Polar metabolites in the cerebellum of 59-week versus 16-week-old C57BL/6NCrl mice

Cerebellum was dissected from PBS-perfused wild-type C57BL/6NCrl mice of both sexes at 16 weeks (young adult) and 59 weeks (late adult) old. Small polar metabolites were measured by hydrophilic interaction liquid chromatography–mass spectrometry in positive ion mode to look for age-related differences.

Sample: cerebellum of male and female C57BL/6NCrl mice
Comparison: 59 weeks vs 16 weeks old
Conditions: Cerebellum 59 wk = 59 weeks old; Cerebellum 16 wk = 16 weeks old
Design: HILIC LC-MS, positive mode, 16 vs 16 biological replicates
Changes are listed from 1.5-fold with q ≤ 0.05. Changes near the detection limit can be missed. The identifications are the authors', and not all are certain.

Of 244 compounds compared, none was higher and 1 lower in “Cerebellum 59 wk” than in “Cerebellum 16 wk”.

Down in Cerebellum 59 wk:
Deoxycytidine — 2.5x, 16/16 agree

The nucleoside deoxycytidine was lower in the older cerebellum.